CHC1 Clathrin heavy chain, Candida albicans

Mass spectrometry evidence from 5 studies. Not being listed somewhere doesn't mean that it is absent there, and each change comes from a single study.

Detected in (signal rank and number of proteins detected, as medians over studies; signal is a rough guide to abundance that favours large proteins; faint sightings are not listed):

- cultured cells — #130 of 3600 (3 studies, 89 to 470)
- bone marrow-derived macrophages (Mus musculus with Candida albicans) — #680 of 9300 (1 study)

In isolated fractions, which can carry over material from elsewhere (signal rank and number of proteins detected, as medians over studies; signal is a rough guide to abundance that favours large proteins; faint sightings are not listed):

- cultured cells, mitochondria — #470 of 2000 (1 study)